# Homo sapiens SNX32, Sorting nexin-32 [Q86XE0]

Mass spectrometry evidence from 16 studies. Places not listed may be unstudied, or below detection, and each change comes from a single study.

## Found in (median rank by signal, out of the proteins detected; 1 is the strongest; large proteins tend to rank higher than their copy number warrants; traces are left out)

pelvis: no. 1700 of 5400 (1 study)
prefrontal cortex: no. 2500 of 8500 (1 study)
vertebra: no. 2500 of 5700 (1 study)
CA1 region of hippocampus: no. 2500 of 5300 (1 study)
cerebral cortex: no. 2700 of 5500 (2 studies, 2500 to 2900)
temporal cortex: no. 2500 of 4800 (2 studies, 2400 to 2600)
hippocampus: no. 2500 of 4700 (2 studies, 2500 to 2600)
dentate gyrus: no. 2700 of 4900 (1 study)
perirhinal cortex: no. 2800 of 4900 (1 study)
entorhinal cortex: no. 2900 of 4800 (1 study)
white matter: no. 3700 of 6900 (1 study)
skull: no. 3300 of 5100 (1 study)
vertebra bone marrow: no. 3500 of 5400 (1 study)
SH-SY5Y cells: no. 4600 of 7500 (3 studies, 1100 to 5600)
Huh7 cells: no. 4300 of 6500 (1 study)
Huh7 cells (Homo sapiens with SARS coronavirus): no. 4300 of 6500 (1 study)
adrenal gland: no. 4300 of 6300 (1 study)
Mast97 cells: no. 5400 of 8700 (1 study)
D283 Med cells: no. 5700 of 9600 (1 study)
MAST109 cells: no. 5500 of 8700 (1 study)
KCNR cells: no. 6000 of 8700 (1 study)

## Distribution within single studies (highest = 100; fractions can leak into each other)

MHH-CALL-2 cells 100, Kasumi-10 cells 67, ALL-PO cells 52, COG-LL-402h cells 46, down to COG-LL-394h cells 6

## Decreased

laser-microdissected grey matter of temporal cortex from human post-mortem brain | semantic dementia vs non-demented controls | 1.7x (n=22)
post-mortem middle temporal lobe grey matter from human donors | early-onset Alzheimer's disease vs age-matched cognitively unimpaired younger controls | 1.6x (n=11)

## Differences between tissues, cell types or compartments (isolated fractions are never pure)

Homo sapiens | skull vs pelvis | 1.8x lower (n=15)